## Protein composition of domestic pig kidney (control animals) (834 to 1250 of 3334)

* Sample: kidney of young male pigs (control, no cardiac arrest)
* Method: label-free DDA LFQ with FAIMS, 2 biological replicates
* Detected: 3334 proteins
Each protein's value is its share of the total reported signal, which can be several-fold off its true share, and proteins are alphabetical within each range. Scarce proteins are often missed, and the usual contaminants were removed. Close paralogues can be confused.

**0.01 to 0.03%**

| gene | accession | protein name |
| --- | --- | --- |
| AADAC | A0A287AXR4 | Uncharacterized protein |
| AARS1 | F1S431 | Alanine--tRNA ligase |
| ABCB7 | A0A5G2QUZ8 | ATP binding cassette subfamily B member 7 |
| ABCC2 | F1S8V9 | ABC-type glutathione-S-conjugate transporter |
| ABCD3 | A0A5G2RFY2 | ATP binding cassette subfamily D member 3 |
| ACTR1A | F2Z5G5 | Alpha-centractin |
| AGRN | A0A5K1VKI6 | Agrin |
| AHCYL2 | A0A286ZSJ9 | Adenosylhomocysteinase like 2 |
| AKR1C3 | A0A5K1UL95 | Aldo_ket_red domain-containing protein |
| ALDH18A1 | F1SC47 | Delta-1-pyrroline-5-carboxylate synthase |
| ALPL | A0A480UBK2 | Alkaline phosphatase |
| ANKFY1 | A0A287B5D6 | Ankyrin repeat and FYVE domain containing 1 |
| ANP32A | F1SIV3 | Acidic leucine-rich nuclear phosphoprotein 32 family member A |
| AP3M1 | A0A287AM27 | AP-3 complex subunit mu-1 |
| APEX1 | A0A287BTC2 | DNA-(apurinic or apyrimidinic site) endonuclease |
| APOOL | A0A5G2QPN0 | MICOS complex subunit |
| ARFGEF1 | K7GSM4 | ADP ribosylation factor guanine nucleotide exchange factor 1 |
| ARL6IP5 | Q56P28 | PRA1 family protein 3 |
| ARL8A | A0A287A2L0 | ADP ribosylation factor like GTPase 8A |
| ARSB | A0A5G2RGV5 | Arylsulfatase B |
| AS3MT | F1S850 | Arsenite methyltransferase |
| ATAD3A | F1RJE4 | AAA domain-containing protein |
| ATL3 | A0A5G2QCA3 | Atlastin GTPase 3 |
| ATP5F1D | A0A286ZYL7 | ATP synthase F1 subunit delta |
| ATP5F1E | K7GS22 | Uncharacterized protein |
| ATP5MK | F1RFD4 | ATP synthase membrane subunit DAPIT |
| BCL2L13 | A0A5G2RKB0 | BCL2 like 13 |
| BPNT1 | A0A287A5D6 | 3(2), 5-bisphosphate nucleotidase 1 |
| BZW1 | F1SI55 | Basic leucine zipper and W2 domain-containing protein 1 |
| CA12 | A0A5G2QUF0 | Carbonic anhydrase |
| CAB39 | F1SMX5 | Calcium-binding protein 39 |
| CAPN1 | P35750 | Calpain-1 catalytic subunit |
| CARS2 | A0A5G2QZM7 | Cysteinyl-tRNA synthetase |
| CCDC93 | A0A287ATN9 | Coiled-coil domain-containing protein 93 |
| CD47 | Q9GKE8 | Leukocyte surface antigen CD47 |
| CDC37 | A0A5G2R4U3 | Hsp90 chaperone protein kinase-targeting subunit |
| CDK2 | A0A286ZS27 | Uncharacterized protein |
| CGNL1 | A0A286ZRZ8 | Cingulin like 1 |
| CKAP4 | F1SPP8 | Cytoskeleton associated protein 4 |
| CLCN5 | Q9GKE7 | H(+)/Cl(-) exchange transporter 5 |
| CLUH | A0A287B4U2 | Clustered mitochondria protein homolog |
| CLYBL | F1RP25 | Citramalyl-CoA lyase |
| COL1A1 | A0A287BLD2 | Collagen type I alpha 1 chain |
| COMMD1 | A0A5G2RG44 | COMM domain-containing protein 1 |
| COMMD2 | F1SJN9 | COMM domain containing 2 |
| COPS2 | A7TX82 | COP9 signalosome complex subunit 2 |
| COPS4 | A7Y521 | COP9 signalosome complex subunit 4 |
| COPS5 | A0A287A976 | COP9 signalosome subunit 5 |
| COQ5 | F1RJK0 | 2-methoxy-6-polyprenyl-1,4-benzoquinol methylase, mitochondrial |
| COQ8A | A0A287B895 | Atypical kinase COQ8A, mitochondrial |
| COQ9 | A0A5G2QS58 | Ubiquinone biosynthesis protein |
| CP | A0A5G2QW05 | Uncharacterized protein |
| CPPED1 | A0A5G2QI52 | Calcineurin-like phosphoesterase domain-containing protein 1 |
| CPQ | I3LI92 | Carboxypeptidase Q |
| CRACD | A0A287ALS3 | Capping protein inhibiting regulator of actin dynamics |
| CRYM | F1RPC8 | Ketimine reductase mu-crystallin |
| CSNK2A1 | A0A5G2R4G4 | Non-specific serine/threonine protein kinase |
| CSRP1 | I3LL97 | Cysteine and glycine rich protein 1 |
| CYB5B | A0A5G2QSC0 | Cytochrome b5 type B |
| DBT | A0A286ZZ34 | Dihydrolipoamide acetyltransferase component of pyruvate dehydrogenase complex |
| DCTN1 | A0A287B8J2 | Dynactin subunit 1 |
| DDX5 | A0A286ZM27 | DEAD box protein 5 |
| DDX6 | A0A287A5V9 | RNA helicase |
| DHX15 | F1S5A8 | RNA helicase |
| DKC1 | F1RZ24 | Dyskerin pseudouridine synthase 1 |
| DLG1 | A0A287BTJ2 | Discs large MAGUK scaffold protein 1 |
| DNAJA1 | F1SE73 | DnaJ homolog subfamily A member 1 isoform 1 |
| DNAJC3 | I3LBK9 | J domain-containing protein |
| DSTN | P60982 | Destrin |
| EEA1 | A0A5G2RJ76 | Uncharacterized protein |
| EIF2S1 | A0A287A096 | Eukaryotic translation initiation factor 2 subunit 1 |
| EIF3L | F1SKN5 | Eukaryotic translation initiation factor 3 subunit L |
| EIF4A3 | A6M931 | Eukaryotic initiation factor 4A-III |
| EIF4B | A0A287AT83 | Eukaryotic translation initiation factor 4B isoform 1 |
| EIF4G1 | A0A287BR08 | Eukaryotic translation initiation factor 4 gamma 1 |
| EIF4H | A0A480PPD4 | Eukaryotic translation initiation factor 4H |
| EMILIN1 | A0A287BH14 | Elastin microfibril interfacer 1 |
| ENPP5 | A0A287ALD4 | Ectonucleotide pyrophosphatase/phosphodiesterase family member 5 |
| ENPP6 | Q58D68 | Glycerophosphocholine cholinephosphodiesterase ENPP6 |
| ERLIN2 | A0A287A8P3 | ER lipid raft associated 2 |
| ERO1A | B6CVD7 | ERO1-like protein alpha |
| FAM234A | F1RGX2 | Family with sequence similarity 234 member A |
| FARP1 | A0A5G2QPS5 | FERM, ARH/RhoGEF and pleckstrin domain protein 1 |
| FDPS | D0G6X4 | Farnesyl diphosphate synthase |
| FGB | F1RX37 | Fibrinogen beta chain |
| FGD4 | A0A287BMW9 | Dynamin-1-like protein |
| FMO4 | F1S6B7 | Dimethylaniline monooxygenase |
| FUBP1 | A0A287BMF7 | Far upstream element binding protein 1 |
| FUCA2 | F1S715 | Alpha-L-fucosidase |
| G3BP2 | I3LPH5 | G3BP stress granule assembly factor 2 |
| GALK2 | A0A286ZPC6 | Uncharacterized protein |
| GARS1 | F1SII4 | Diadenosine tetraphosphate synthetase |
| GCLC | F1RZV7 | Glutamate--cysteine ligase |
| GCN1 | A0A287B2G4 | GCN1 activator of EIF2AK4 |
| GDI1 | I3L893 | Rab GDP dissociation inhibitor |
| GFM1 | I3LKJ6 | Elongation factor G, mitochondrial |
| GFM2 | F1S2J6 | Ribosome-releasing factor 2, mitochondrial |
| GGCT | F1SII1 | Gamma-glutamylcyclotransferase |
| GHITM | F1SEQ3 | Growth hormone-inducible transmembrane protein |
| GIPC2 | A0A287BNZ1 | GIPC PDZ domain containing family member 2 |
| GMDS | F1RX12 | GDP-D-mannose dehydratase |
| GNAI2 | Q06AS6 | G protein subunit alpha i2 |
| GNPDA1 | A0A287AHC2 | Glucosamine-6-phosphate isomerase |
| GSPT1 | A0A287AMP7 | G1 to S phase transition 1 |
| GUSB | Q4FAT7 | Beta-glucuronidase |
| H2AZ2 | B1PEY3 | Histone H2A |
| HACD3 | F1SJK6 | Very-long-chain (3R)-3-hydroxyacyl-CoA dehydratase |
| HDHD3 | A0A287A5Y1 | Haloacid dehalogenase-like hydrolase domain-containing protein 3 |
| HGD | I3LTZ3 | Homogentisate 1,2-dioxygenase |
| HINT1 | F1RKI3 | Histidine triad nucleotide binding protein 1 |
| HMGCL | I3LIL5 | Hydroxymethylglutaryl-CoA lyase |
| HNRNPAB | F1S420 | Heterogeneous nuclear ribonucleoprotein A/B isoform b |
| HSD17B11 | I3L5K3 | Estradiol 17-beta-dehydrogenase 11 |
| HSD17B2 | A0A287BB42 | Estradiol 17-beta-dehydrogenase 2 |
| IARS1 | A0A287AKF4 | Isoleucyl-tRNA synthetase |
| IDH3A | A0A286ZQY6 | Isocitrate dehydrogenase |
| IDH3B | Q1G1K7 | Isocitrate dehydrogenase |
| IGF2R | A0A5G2R1Q1 | Insulin like growth factor 2 receptor |
| ILVBL | F1SAN6 | 2-hydroxyacyl-CoA lyase 2 |
| INMT | A0A287B0Z8 | Indolethylamine N-methyltransferase isoform 1 |
| ITGA1 | A0A5G2R836 | Integrin subunit alpha 1 |
| ITIH4 | A0A287BGD6 | Inter-alpha-trypsin inhibitor heavy chain H4 |
| Jup | Q8WNW3 | Junction plakoglobin |
| KARS1 | F1S458 | Lysine--tRNA ligase |
| KRAS | A0A287B854 | GTPase KRas isoform X2 |
| KYAT1 | A0A5G2QJ54 | Aminotran_1_2 domain-containing protein |
| L3HYPDH | A0A286ZTS1 | Trans-3-hydroxy-L-proline dehydratase |
| LA-DRB-d | Q31072 | HLA class II histocompatibility antigen, DRB1-4 beta chain isoform X2 |
| LAMB2 | A0A287AWV5 | Laminin subunit beta 2 |
| LARS1 | A0A5G2R6F2 | Leucyl-tRNA synthetase |
| LCP1 | A0A287ANV7 | Lymphocyte cytosolic protein 1 |
| LDHD | F1S451 | Lactate dehydrogenase D |
| LIMA1 | B0KYV5 | LIM domain and actin-binding protein 1 |
| LIMS1 | A0A5G2RHN2 | LIM and senescent cell antigen-like-containing domain protein |
| LMAN1 | F1SMS8 | Lectin, mannose binding 1 |
| LOC100156325 | F1SCD1 | SERPIN domain-containing protein |
| LOC100626199 | F1SL81 | Retinol dehydrogenase 16 (all-trans) |
| LOC100739365 | F1SP56 | Protein NipSnap homolog 3A isoform 1 |
| LOC106504547 | A0A287AGW0 | SERPIN domain-containing protein |
| LOC110260088 | A0A287AVR0 | Eukaryotic translation initiation factor 3 subunit C |
| LPP | I3LUY1 | Uncharacterized protein |
| LUM | F1SQ09 | Lumican |
| LXN | I3LN84 | Latexin |
| MACF1 | A0A287AEG1 | Microtubule actin crosslinking factor 1 |
| MAP2K2 | A0A5G2RHW3 | Protein kinase domain-containing protein |
| MAP4 | A0A287BBL5 | Microtubule-associated protein |
| MECP2 | A0A5G2QE26 | Methyl-CpG-binding protein 2 |
| MRE11 | A0A5G2QGU0 | Double-strand break repair protein |
| MT-CO1 | O79876 | Cytochrome c oxidase subunit 1 |
| MTA2 | F1RPX1 | Metastasis associated 1 family member 2 |
| MYLK | F1SQ52 | Myosin light chain kinase, smooth muscle |
| NAGLU | A0A5G2QHV1 | N-acetyl-alpha-glucosaminidase |
| NAPA | F1RLB5 | NSF attachment protein alpha |
| NAXD | A0A480VIL3 | ATP-dependent (S)-NAD(P)H-hydrate dehydratase |
| NCKAP1 | A0A287AJY4 | NCK associated protein 1 |
| NDRG2 | A0A480ZBJ4 | Protein NDRG2 |
| NDUFA12 | F1SQP4 | NADH dehydrogenase [ubiquinone] 1 alpha subcomplex subunit 12 |
| NDUFA13 | F1S6Q1 | NADH dehydrogenase [ubiquinone] 1 alpha subcomplex subunit 13 |
| NDUFA2 | F1RGE3 | NADH dehydrogenase [ubiquinone] 1 alpha subcomplex subunit 2 |
| NDUFA4 | I3LJI1 | Cytochrome c oxidase subunit NDUFA4 |
| NDUFA6 | F1SJP6 | Complex I-B14 |
| NDUFA8 | F1SLR1 | Complex I-19kD |
| NDUFS4 | I3LQ38 | NADH dehydrogenase [ubiquinone] iron-sulfur protein 4, mitochondrial |
| NDUFV3 | I3LRR4 | Complex I-9kD |
| NLN | Q02038 | Neurolysin, mitochondrial |
| NSF | F1RRS3 | Vesicle-fusing ATPase |
| NUDT12 | A0A481AWD4 | NAD-capped RNA hydrolase NUDT12 |
| NUDT19 | A0A287B8K2 | Acyl-coenzyme A diphosphatase NUDT19 |
| OGN | A0A0H5ANC0 | Mimecan |
| OPLAH | F1RSN3 | 5-oxoprolinase, ATP-hydrolysing |
| ORM1 | F1SN68 | Alpha-1-acid glycoprotein |
| OTUB1 | C5H0C6 | Ubiquitin thioesterase |
| PAH | F1SRJ8 | Phe-4-monooxygenase |
| PAK2 | F1SQW0 | Non-specific serine/threonine protein kinase |
| PALM3 | F1SD58 | Paralemmin 3 |
| PALS1 | F1SA41 | MAGUK p55 subfamily member 5 |
| PCBD1 | F1SUB1 | 4a-hydroxytetrahydrobiopterin dehydratase |
| PCYOX1 | A0A5G2R787 | Prenylcysteine oxidase 1 |
| PCYT2 | A0A287AL59 | CTP:phosphoethanolamine cytidylyltransferase |
| PDHX | A0A5G2QSG9 | Dihydrolipoamide acetyltransferase component of pyruvate dehydrogenase complex |
| PDIA5 | F1SQ40 | Protein disulfide isomerase family A member 5 |
| PDK2 | A0A287BSA1 | Protein-serine/threonine kinase |
| PDK3 | F1SPY2 | Protein-serine/threonine kinase |
| PDXK | O46560 | Pyridoxal kinase |
| PFKP | F1RX49 | ATP-dependent 6-phosphofructokinase |
| PFN2 | I3L660 | Profilin |
| PGAM5 | A0A286ZVG1 | Uncharacterized protein |
| PGM3 | F1RQM2 | Phosphoacetylglucosamine mutase |
| PGRMC1 | Q95250 | Membrane-associated progesterone receptor component 1 |
| PITPNB | A0A5G2QMX1 | Uncharacterized protein |
| PLEKHA7 | A0A287ACE1 | Pleckstrin homology domain containing A7 |
| PLVAP | A0A287AU22 | Plasmalemma vesicle associated protein |
| PON1 | A0A480SQW7 | Paraoxonase |
| PPA2 | I3LFE8 | Inorganic diphosphatase |
| PPIF | A0A287AP21 | Peptidyl-prolyl cis-trans isomerase |
| PPP1CA | Q2EHH8 | Serine/threonine-protein phosphatase |
| PRCP | A0A287AQY0 | Prolylcarboxypeptidase |
| PRELP | F1S6B4 | Prolargin |
| PREP | P23687 | Prolyl endopeptidase |
| PRKACA | P36887 | cAMP-dependent protein kinase catalytic subunit alpha |
| PRKAR2A | A0A287AEK2 | cAMP-dependent protein kinase type II-alpha regulatory subunit |
| PRMT1 | A0A286ZN59 | Protein arginine methyltransferase 1 |
| PRPF19 | B2CCY7 | Pre-mRNA-processing factor 19 |
| PRPF8 | F1RHH8 | Pre-mRNA processing factor 8 |
| PRSS55 | A0A287AQ77 | Peptide-methionine (S)-S-oxide reductase |
| PSMB3 | A0A286ZN52 | Proteasome subunit beta |
| PSMB6 | F1RFV5 | Proteasome subunit beta |
| PSMC1 | F2Z5J1 | 26S protease regulatory subunit 4 |
| PSMC4 | A0A287B4P8 | 26S proteasome AAA-ATPase subunit RPT3 |
| PSMC5 | P62197 | 26S proteasome regulatory subunit 8 |
| PSMC6 | A0A287BG14 | Proteasome 26S subunit, ATPase 6 |
| PSMD1 | A0A5G2QUG8 | 26S proteasome non-ATPase regulatory subunit 1 |
| PSMD11 | F1RKW8 | Proteasome 26S subunit, non-ATPase 11 |
| PSMD12 | A0A480SMR6 | 26S proteasome non-ATPase regulatory subunit 12 |
| PSMD13 | A0A5G2QHX0 | 26S proteasome non-ATPase regulatory subunit 13 |
| PSMD3 | F1RXA7 | 26S proteasome non-ATPase regulatory subunit 3 |
| PSMD6 | F1SGF1 | 26S proteasome non-ATPase regulatory subunit 6 |
| PSME2 | Q863Z0 | Proteasome activator complex subunit 2 |
| PTGES2 | F1RRY6 | Microsomal prostaglandin E synthase 2 |
| PTGES3 | A0A5G2QBU2 | Prostaglandin E synthase 3 |
| PTS | F1SM93 | 6-pyruvoyl tetrahydrobiopterin synthase |
| PYROXD2 | F1S8W9 | Pyridine nucleotide-disulphide oxidoreductase domain 2 |
| QARS1 | M3TYW5 | Glutaminyl-tRNA synthetase |
| RAB11FIP5 | A0A5G2QT97 | Uncharacterized protein |
| RAB1B | Q06AU7 | Ras-related protein Rab-1B |
| RAB4A | A0A5G2RMC7 | Ras-related protein Rab-4 |
| RAB8A | A0A287B2E5 | RAB8A, member RAS oncogene family |
| RAC1 | A0A287B4G4 | Rac family small GTPase 1 |
| RANBP2 | A0A287BSJ6 | Uncharacterized protein |
| RAP1GDS1 | I3LQI9 | Rap1 GTPase-GDP dissociation stimulator 1 |
| RETSAT | F1SVB2 | All-trans-retinol 13,14-reductase |
| RHCG | Q19KI0 | Ammonium transporter Rh type C |
| RO60 | A0A5G2QY70 | Ro60, Y RNA binding protein |
| RPL10 | Q29195 | Large ribosomal subunit protein uL16 |
| RPL12 | A0A287AJH8 | 60S ribosomal protein L12 |
| RPL14 | A1XQU3 | Large ribosomal subunit protein eL14 |
| RPL19 | F2Z546 | 60S ribosomal protein L19 |
| RPL21 | P49666 | Large ribosomal subunit protein eL21 |
| RPL22 | P67985 | Large ribosomal subunit protein eL22 |
| RPL23 | P62831 | Large ribosomal subunit protein uL14 |
| RPL26L1 | F2Z5N5 | 60S ribosomal protein L26-like 1 isoform X1 |
| RPL28 | A0A287AJT7 | 60S ribosomal protein L28 |
| RPL31 | P62901 | Large ribosomal subunit protein eL31 |
| RPL35 | Q29361 | Large ribosomal subunit protein uL29 |
| RPS17 | Q6QAP7 | Small ribosomal subunit protein eS17 |
| RPS5 | F2Z5E6 | 40S ribosomal protein S5 |
| RPS6KA3 | A0A5G2R3B9 | Non-specific serine/threonine protein kinase |
| RPS8 | F2Z5F5 | 40S ribosomal protein S8 |
| RPSA | Q4GWZ2 | Small ribosomal subunit protein uS2 |
| RRAS2 | A0A287A328 | Uncharacterized protein |
| RSC1A1 | A0A5G2QHK1 | Regulatory solute carrier protein family 1 member 1 |
| RUFY1 | A0A5G2QEU1 | RUN and FYVE domain containing 1 |
| RUVBL1 | F1SPF6 | RuvB-like helicase |
| RUVBL2 | A0A481C216 | RuvB-like helicase |
| SARS1 | F1S5Z3 | Seryl-tRNA synthetase |
| SBDS | F1RJJ3 | Ribosome maturation protein SBDS |
| SCO1 | F1SS60 | Synthesis of cytochrome C oxidase 1 |
| SDHD | A5GZW8 | Succinate dehydrogenase [ubiquinone] cytochrome b small subunit, mitochondrial |
| SEC24C | A0A5G2RK54 | SEC24 homolog C, COPII coat complex component |
| SEC61A1 | I3LD13 | SEC61 translocon subunit alpha 1 |
| SEPHS2 | A1YIZ1 | Selenide, water dikinase 2 |
| SERBP1 | A0A5G2QNW1 | SERPINE1 mRNA binding protein 1 |
| SERPINB9 | A0A5G2R6M7 | SERPIN domain-containing protein |
| SET | F1RR69 | Uncharacterized protein |
| SF3A1 | I3LQZ7 | Splicing factor 3A subunit 1 |
| SF3B3 | A0A287AG93 | Splicing factor 3B subunit 3 |
| SHPK | F1RLI9 | Sedoheptulokinase |
| SLA-DQB1 | P15982 | SLA class II histocompatibility antigen, DQ haplotype C beta chain |
| SLC22A1 | Q863T6 | Solute carrier family 22 member 1 |
| SLC25A12 | A0A5G2QQP2 | Solute carrier family 25 member 12 |
| SLC25A20 | F1SKK1 | Solute carrier family 25 member 20 |
| SLC25A24 | F6Q4L6 | Solute carrier family 25 member 24 |
| SLC26A1 | A0A287ATM3 | Sulfate anion transporter 1 |
| SLC27A2 | F1SQH7 | Solute carrier family 27 (Fatty acid transporter) member 2 |
| SLC7A8 | I3LQW3 | Large neutral amino acids transporter small subunit 2 isoform a |
| SMCO3 | F1SQV4 | Single-pass membrane and coiled-coil domain-containing protein 3 |
| SNRPD3 | A0A5G2QV25 | Small nuclear ribonucleoprotein Sm D3 |
| SNX1 | A0A480LB97 | Sorting nexin-1 |
| SNX17 | A0A5G2R118 | Sorting nexin-17 |
| SNX27 | A0A286ZU70 | Sorting nexin 27 |
| SNX8 | A0A286ZJS1 | Sorting nexin 8 |
| SPTBN2 | A0A286ZNA8 | Spectrin beta chain |
| SQOR | A0A286ZL94 | Uncharacterized protein |
| SRSF3 | F1RY92 | Serine and arginine rich splicing factor 3 |
| SRSF7 | F1S4R5 | Serine and arginine rich splicing factor 7 |
| STAT3 | Q19S50 | Signal transducer and activator of transcription 3 |
| STOML2 | A0A286ZSD7 | Stomatin like 2 |
| SUB1 | A0A287AUW4 | Activated RNA polymerase II transcriptional coactivator p15 |
| SUN2 | A0A287AUL6 | Sad1 and UNC84 domain containing 2 |
| SYNCRIP | A0A287AQG4 | Uncharacterized protein |
| TAGLN | A0A286ZT82 | Transgelin |
| TAGLN2 | F1RJ93 | Transgelin |
| TARS1 | A0A5G2R4G9 | Threonyl-tRNA synthetase |
| TFAM | Q5D144 | Transcription factor A, mitochondrial |
| TFG | I3LNI2 | Trafficking from ER to golgi regulator |
| THOP1 | P47788 | Thimet oligopeptidase |
| TINAGL1 | A0A287ANT6 | Tubulointerstitial nephritis antigen like 1 |
| TJP2 | A0A287AQX9 | Uncharacterized protein |
| TMED9 | A0A287BIX0 | GOLD domain-containing protein |
| TOMM70 | A0A480UKD4 | Mitochondrial import receptor subunit TOM70 |
| TP53I3 | F1SDJ3 | Tumor protein p53 inducible protein 3 |
| TPT1 | P61288 | Translationally-controlled tumor protein |
| TSFM | A0A5G2QFS9 | Elongation factor Ts, mitochondrial |
| TSN | F1RXY7 | Component 3 of promoter of RISC |
| TTC38 | A0A287AH70 | Tetratricopeptide repeat protein 38 |
| TTLL12 | F1SJR7 | Tubulin tyrosine ligase like 12 |
| TXNDC5 | A0A287ARZ1 | Thioredoxin domain containing 5 |
| TXNRD2 | F1RHN4 | Thioredoxin reductase 2 |
| UGDH | I3LIM2 | UDP-glucose 6-dehydrogenase |
| UMPS | A0A5G2RBV3 | Uridine 5-monophosphate synthase |
| UPF1 | A0A286ZYJ8 | UPF1 RNA helicase and ATPase |
| UPP2 | I3LRA0 | Uridine phosphorylase |
| UQCR10 | Q2EN79 | Complex III subunit 9 |
| UQCRQ | F1RI18 | Complex III subunit 8 |
| USH1C | A0A5G2QM13 | USH1 protein network component harmonin |
| USO1 | A0A5G2R5V7 | USO1 vesicle transport factor |
| UTRN | A0A5G2R557 | Uncharacterized protein |
| VAPA | A0A287AC42 | VAMP associated protein A |
| VAPB | A5GFS8 | Vesicle-associated membrane protein-associated protein B |
| VPS35L | I3L667 | VPS35 endosomal protein-sorting factor-like |
| VTN | P48819 | Vitronectin |
| WASHC4 | F1SG40 | WASH complex subunit 4 |
| WRAP53 | A0A480WK86 | Uncharacterized protein |
| XPNPEP1 | K9IVF7 | X-prolyl aminopeptidase (Aminopeptidase P) 1, soluble |
| XPO5 | F1RRJ4 | Exportin 5 |
| YWHAQ | A0A5G2QZA1 | 14-3-3 protein theta |

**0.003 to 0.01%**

| gene | protein id | protein |
| --- | --- | --- |
| ABCC4 | A0A5G2QVH3 | ATP-binding cassette sub-family C member 7 |
| AGTRAP | A0A5G2QVK6 | Angiotensin II receptor associated protein |
| ALCAM | F1SL34 | Activated leukocyte cell adhesion molecule |
| APEH | P19205 | Acylamino-acid-releasing enzyme |
| ARL3 | Q52NJ4 | ADP-ribosylation factor-like protein 3 |
| ATP2B1 | P23220 | Plasma membrane calcium-transporting ATPase 1 |
| BGN | Q9GKQ6 | Biglycan |
| C4A | A0A5G2QCL1 | Uncharacterized protein |
| CBR4 | F1RIX8 | Carbonyl reductase 4 |
| CDHR2 | A0A5G2RLG3 | Cadherin related family member 2 |
| CIAPIN1 | I3L704 | Anamorsin |
| CLIC1 | A0A287B2P1 | Chloride intracellular channel protein |
| CNN3 | A0A5G2QAL2 | Calponin |
| COQ6 | F1S3H4 | Ubiquinone biosynthesis monooxygenase COQ6, mitochondrial |
| CPNE3 | A0A287BL47 | Copine 3 |
| CSRP2 | A0A5G2QYU2 | Uncharacterized protein |
| CTBP1 | A0A287AM09 | C-terminal binding protein 1 |
| CYFIP2 | A0A5G2QNN9 | Cytoplasmic FMR1 interacting protein 2 |
| DCN | Q9XSD9 | Decorin |
| DDX19B | I3LC00 | RNA helicase |
| DHFR | P00377 | Dihydrofolate reductase |
| EIF2A | F1SJN5 | Eukaryotic translation initiation factor 2A |
| EIF3B | M3TYC1 | Eukaryotic translation initiation factor 3 subunit B |
| EIF3M | A0A5G2QQK9 | Eukaryotic translation initiation factor 3 subunit M |
| EIF4A1 | A0A287A8V1 | RNA helicase |
| FABP4 | O97788 | Fatty acid-binding protein, adipocyte |
| FECH | A0A287B3T2 | Ferrochelatase |
| FIS1 | A0A287ADK7 | Mitochondrial fission 1 protein |
| FKBP3 | I3LR51 | Peptidylprolyl isomerase |
| G6PC1 | D7EZN7 | Glucose-6-phosphatase |
| GLB1 | I3LGI9 | Beta-galactosidase |
| GLG1 | I3LPL7 | Golgi apparatus protein 1 |
| GMFB | I3L5V7 | Glia maturation factor |
| HARS1 | F1RGD9 | Histidine--tRNA ligase, cytoplasmic |
| HNMT | A0A287AA45 | Histamine N-methyltransferase |
| HNRNPH1 | I3L816 | Heterogeneous nuclear ribonucleoprotein H1 |
| HNRNPH3 | A0A5K1TZB6 | Heterogeneous nuclear ribonucleoprotein H3 |
| HPX | P50828 | Hemopexin |
| HSPA12B | A0A287A935 | Uncharacterized protein |
| HUWE1 | K7GNJ7 | HECT-type E3 ubiquitin transferase |
| IDE | F1SC98 | Insulin degrading enzyme |
| IPO5 | A0A5G2RIC0 | Importin 5 |
| LAMP2 | A0A287B836 | Lysosomal associated membrane protein 2 |
| LOC100523668 | A0A287AUT0 | GB1/RHD3-type G domain-containing protein |
| LOC100622780 | A0A5G2R1G6 | Thymopoietin |
| LOC100623504 | A0A287BM41 | UDP-glucuronosyltransferase |
| LYPLA1 | A0A287A534 | Lysophospholipase 1 |
| MAT2A | I3LJR6 | S-adenosylmethionine synthase |
| MESD | F1RIE0 | LDLR chaperone MESD |
| MGST1 | P79382 | Microsomal glutathione S-transferase 1 |
| MRM1 | F1S1B9 | Uncharacterized protein |
| MT-ND5 | Q9TDR1 | NADH-ubiquinone oxidoreductase chain 5 |
| NADSYN1 | F1RY91 | Glutamine-dependent NAD(+) synthetase |
| NAP1L4 | A0A287AZH1 | Nucleosome assembly protein 1-like 4 |
| NUDC | A0A287B8R2 | Nuclear distribution protein C homolog |
| OSBP | F1RMJ9 | Oxysterol-binding protein |
| OXSR1 | Q863I2 | Serine/threonine-protein kinase OSR1 |
| P01846 | P01846 | Ig lambda chain C region |
| PAPLN | F1S3J7 | Papilin, proteoglycan like sulfated glycoprotein |
| PDS5B | A0A287AK91 | PDS5 cohesin associated factor B |
| PDXDC1 | A0A5G2R089 | Uncharacterized protein |
| PLIN4 | A0A287BNJ5 | Perilipin 4 |
| PMPCB | F1SB55 | Peptidase, mitochondrial processing subunit beta |
| PNPO | A0A287BB89 | Pyridoxal 5-phosphate synthase |
| POR | P04175 | NADPH--cytochrome P450 reductase |
| PPP1CB | P61292 | Serine/threonine-protein phosphatase PP1-beta catalytic subunit |
| PSMB7 | A1XQU1 | Proteasome subunit beta type-7 |
| PSME1 | Q64L94 | Proteasome activator complex subunit 1 |
| PTGR1 | Q29073 | Prostaglandin reductase 1 |
| PURA | A0A5G2RGK0 | Purine rich element binding protein A |
| RALY | A0A286ZYT0 | RALY heterogeneous nuclear ribonucleoprotein |
| RARS1 | A0A5G2RDY5 | Arginine--tRNA ligase, cytoplasmic |
| RBBP4 | A0A5K1VU58 | Histone-binding protein RBBP4 |
| RNPEP | A0A287AM26 | Aminopeptidase B isoform a |
| RPS15 | P62844 | Small ribosomal subunit protein uS19 |
| RPS23 | Q6SA96 | Small ribosomal subunit protein uS12 |
| SEPTIN2 | F1SIP0 | Septin |
| SF3B2 | A0A5G2QLQ9 | Splicing factor 3b subunit 2 |
| SLC17A1 | A0A287AV53 | Solute carrier family 17 member 1 |
| SMPDL3B | F1STN0 | Sphingomyelin phosphodiesterase acid like 3B |
| SNX6 | A0A5G2QZZ6 | Sorting nexin 6 |
| SORBS3 | F1RMA6 | Sorbin and SH3 domain containing 3 |
| STT3A | A0A287AFH3 | Dolichyl-diphosphooligosaccharide--protein glycotransferase |
| TBCD | F1RZZ1 | Tubulin-specific chaperone D |
| TNPO1 | A0A287ATU4 | Transportin 1 |
| TXNL1 | A0A287BP50 | Thioredoxin like 1 |
| UGGT1 | A0A5G2RD08 | UDP-glucose glycoprotein glucosyltransferase 1 |
| VDAC3 | Q29380 | Non-selective voltage-gated ion channel VDAC3 |
| VPS4B | F1SMW4 | Vesicle-fusing ATPase |
| XPO7 | F1RMC3 | Exportin 7 |
| YARS1 | I3L804 | Tyrosine--tRNA ligase |